Title: Rattus norvegicus Akap3 – A-kinase anchoring protein 3

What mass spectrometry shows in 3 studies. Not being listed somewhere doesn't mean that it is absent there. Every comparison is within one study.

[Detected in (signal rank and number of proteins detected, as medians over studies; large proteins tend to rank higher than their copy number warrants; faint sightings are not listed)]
• spermatids | no. 220 of 4200 (1 study)
• spermatocytes | no. 320 of 4300 (1 study)
• testis | no. 910 of 4400 (2 studies, 840 to 980)
• Sertoli cells | no. 2300 of 4400 (1 study)
• kidney | no. 2600 of 5100 (1 study)

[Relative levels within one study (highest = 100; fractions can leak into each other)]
• testis 100, kidney 27

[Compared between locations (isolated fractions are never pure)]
• testis vs kidney, in Rattus norvegicus: 3.8× higher (n=4)